# Amuc_0026 (Glycosyl hydrolase family 98 putative carbohydrate-binding module domain-containing protein) in Akkermansia muciniphila

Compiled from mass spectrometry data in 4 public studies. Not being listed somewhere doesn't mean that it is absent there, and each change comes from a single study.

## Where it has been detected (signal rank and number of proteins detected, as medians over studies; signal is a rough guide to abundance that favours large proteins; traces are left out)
- cultured cells: rank 290 of 1100 (2 studies)
- feces (Mus musculus with Bacteroides caecimuris with Akkermansia muciniphila): rank 1800 of 3900 (1 study)

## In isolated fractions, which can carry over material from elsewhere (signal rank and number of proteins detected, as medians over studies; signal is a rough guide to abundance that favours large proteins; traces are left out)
- cultured cells, extracellular vesicles: rank 250 of 1200 (1 study)

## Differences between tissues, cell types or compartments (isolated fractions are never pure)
- secreted fractions of Akkermansia muciniphila culture medium; extracellular vesicles vs EV-free supernatant: 2.1-fold higher (n=3)